# Farnesyl diphosphate synthase (ispA) in Bacillus subtilis

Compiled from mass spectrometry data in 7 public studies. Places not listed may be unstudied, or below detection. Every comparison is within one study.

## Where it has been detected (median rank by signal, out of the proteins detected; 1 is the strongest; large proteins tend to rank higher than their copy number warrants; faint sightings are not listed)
  pellicle biofilm	rank 1100 of 2500 (1 study)
  cultured cells	rank 950 of 1700 (6 studies, 740 to 1000)

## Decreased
  Bacillus subtilis PY79 wild-type cells; 3% ethanol (60 min) vs untreated: 1.8× (n=3)
  Bacillus subtilis PY79 cells with clean deletion of rsbRA-rsbS and all other stressosome components; 3% ethanol (60 min) vs untreated, in stressosome deletion strain: 1.8× (n=3)
  Bacillus subtilis PY79 cells with stop codons in rsbRA and rsbS and deletion of other stressosome components; 3% ethanol (60 min) vs untreated, in rsbRA/rsbS stop-codon strain: 1.6× (n=3)
  Bacillus subtilis cultures grown in LB medium at 37 °C; 60 min at 54 °C vs before heat shock, wild type: 1.9× (n=3)